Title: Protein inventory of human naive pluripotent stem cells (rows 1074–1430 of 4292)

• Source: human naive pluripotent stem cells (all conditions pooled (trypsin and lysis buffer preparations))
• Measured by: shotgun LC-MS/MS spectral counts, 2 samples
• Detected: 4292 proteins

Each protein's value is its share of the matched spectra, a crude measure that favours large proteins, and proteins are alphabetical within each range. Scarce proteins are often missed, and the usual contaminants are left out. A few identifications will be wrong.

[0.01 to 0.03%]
• AAAS
• ABCE1
• ACTL6A
• ADH5
• AFDN
• AFG2A
• AGPS
• AHCTF1
• ALDH18A1
• ALDH9A1
• ANP32E
• ANXA4
• AP3D1
• APEH
• ARF4
• ARFGAP1
• ARID3A
• ASCC3
• ASH2L
• ATL3
• ATP5PO
• ATP6V1E1
• ATP6V1H
• ATXN10
• ATXN2
• BCAS2
• BCCIP
• BEND3
• BLMH
• BLVRB
• BMS1
• BTF3L4
• CALM2
• CASP3
• CCDC124
• CDK11B
• CENPF
• CERT1
• CHCHD3
• CIAO1
• CISD1
• CLASP1
• CLPP
• CLPTM1
• CNBP
• CNNM4
• COL12A1
• COPS2
• COPS5
• CPT1A
• CPT2
• CRK
• CRMP1
• CSTF1
• CTBP2
• CTNNB1
• CTNND1
• CUL2
• CYC1
• DBNL
• DCTPP1
• DDI2
• DDOST
• DDT
• DDX23
• DDX24
• DDX51
• DDX56
• DENR
• DHX29
• DKC1
• DNAJC9
• DOCK11
• DPP3
• DPY30
• DUS3L
• DYNLL1
• ECH1
• EFHD2
• EHD4
• EIF1
• EIF3K
• EIF4H
• ELAVL1
• ELP1
• ENO3
• EPS15L1
• ESRP1
• EXOSC10
• FABP3
• FAM98B
• FARSA
• FDFT1
• FGD4
• FKBP1A
• FLAD1
• FN1
• FNBP1L
• FTO
• GADD45GIP1
• GATAD2A
• GDF3
• GDI1
• GET3
• GLOD4
• GNAI2
• GNB1
• GNL3
• GOLGA2
• GOLIM4
• GPX1
• GRB2
• GRWD1
• GSTO1
• GTF2F1
• GTF3C2
• GTF3C5
• HCLS1
• HDHD5
• HMGA1
• HMMR
• HPDL
• HSPA14
• IDE
• IDH3B
• IDI1
• IGF2BP2
• JPT2
• KDM4A
• KHDRBS1
• KIF20A
• KIF4A
• KIFC1
• KPNA4
• LAMTOR5
• LARP4
• LARP7
• LAS1L
• LGALS1
• LIG1
• LRP1
• LTN1
• LUC7L
• LUC7L3
• LYPLA2
• MAD1L1
• MAGOH/MAGOHB
• MAT2B
• MCTS1
• ME2
• METAP2
• METTL3
• MIA3
• MORC3
• MORF4L1
• MPHOSPH10
• MRE11
• MRPL1
• MRPS22
• MRPS31
• MRPS34
• MRPS7
• MRPS9
• MTHFD2
• MTX1
• MTX2
• MYG1
• MYO1G
• N4BP2
• NAA10
• NAA50
• NACC1
• NCOA5
• NDUFAB1
• NDUFV1
• NELFB
• NID1
• NIT2
• NLN
• NOLC1
• NOP14
• NOSIP
• NPM3
• NUDT5
• NUP160
• NUP188
• NUP85
• NUP88
• OGT
• P3H1
• PAF1
• PAFAH1B1
• PBXIP1
• PCF11
• PCYOX1
• PCYT1A
• PDAP1
• PDCD5
• PDCL3
• PDS5B
• PEPD
• PGM3
• PHAX
• PITHD1
• PLOD1
• PLRG1
• POLDIP2
• POLR1G
• PPIL1
• PPP1CB
• PPP1R12A
• PPP1R7
• PPP4R2
• PPWD1
• PRDX2
• PRMT1
• PRMT5
• PRPS1
• PSMA3
• PSMA4
• PSMA7
• PSMB2
• PSMB5
• PSMB7
• PSME1
• PTPA
• PTPN2
• PTPN23
• PTPRF
• PUM1
• PUM3
• PUS7
• PXDN
• RAB11A
• RAB5A
• RAB6A
• RANBP3
• RBBP6
• RBM10
• RBM17
• RBM27
• RBM28
• RBM3
• RBM4
• RBMXL1
• RCOR1
• RHOT2
• RIC8A
• RIOX1
• RNF40
• ROCK2
• RPA2
• RPL11
• RPL13
• RPL13A
• RPL14
• RPL15
• RPL18
• RPL18A
• RPL19
• RPL27A
• RPL28
• RPL32
• RPL9
• RPRD1B
• RPS10
• RPS11
• RPS24
• RPS27
• RPS9
• RRAS2
• RRM1
• RRM2
• RRP1B
• RRS1
• RSF1
• RTF1
• S100A11
• SARNP
• SARS2
• SCAF11
• SEC23IP
• SEC24C
• SETD3
• SGTA
• SHMT1
• SLC27A4
• SMARCC2
• SMARCD1
• SMARCE1
• SMCHD1
• SNRNP40
• SNU13
• SNX3
• SPTLC2
• SRP72
• SRPRA
• SRSF7
• SSR1
• STAT1
• STAT3
• STAU2
• STOM
• STRN3
• STUB1
• SUPV3L1
• SYAP1
• TAF15
• TARDBP
• TBCA
• TBCE
• TBL1XR1
• TBRG4
• TFAM
• TFIP11
• TGOLN2
• TGS1
• THOC3
• THUMPD1
• TM9SF3
• TMOD3
• TOMM34
• TOR1AIP2
• TRA2B
• TRIP10
• TRIP11
• TTC1
• TUBG1
• TUBGCP2
• TWF1
• TXLNA
• U2AF1
• UBA3
• UBE2K
• UBE2L3
• UBE2M
• UBE2S
• UBFD1
• UNC45A
• UQCRFS1
• VAPA
• VAV2
• VBP1
• VWA8
• WDR3
• WDR43
• XPOT
• YARS2
• YBX3
• YTHDF2
• ZC3H14
• ZMYND8
• ZNF106
• ZNF217
• ZNF622
• ZPR1
• ZW10